VACWR198 – Protein B17, Vaccinia virus

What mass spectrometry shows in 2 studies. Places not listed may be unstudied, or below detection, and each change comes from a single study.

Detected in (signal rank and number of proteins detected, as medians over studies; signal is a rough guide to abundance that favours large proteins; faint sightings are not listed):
HFFF-TERT fibroblasts (Homo sapiens with Vaccinia virus); rank 3100 of 7200 (1 study)

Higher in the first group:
vaccinia virus 4 h vs 18 h mock, in human HFFF-TERT fibroblasts: 4.3x (n=3)
vaccinia virus 6 h vs 18 h mock, in human HFFF-TERT fibroblasts: 7x (n=3)
vaccinia virus 8 h vs 18 h mock, in human HFFF-TERT fibroblasts: 13x (n=3)
vaccinia virus 12 h vs 18 h mock, in human HFFF-TERT fibroblasts: 23x (n=3)
vaccinia virus 18 h vs 18 h mock, in human HFFF-TERT fibroblasts: 33x (n=3)
vvDD-IL15 vaccinia virus infection vs mock, in human PANC-1 pancreatic carcinoma cells: 2.9x (n=4)
vvDD-IL2 vaccinia virus infection vs mock, in human PANC-1 pancreatic carcinoma cells: 2.5x (n=4)

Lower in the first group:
MG132 (from 2 h after infection) vs no MG132, in vaccinia virus infection at 12 h, in human HFFF-TERT fibroblasts: 2x (n=3)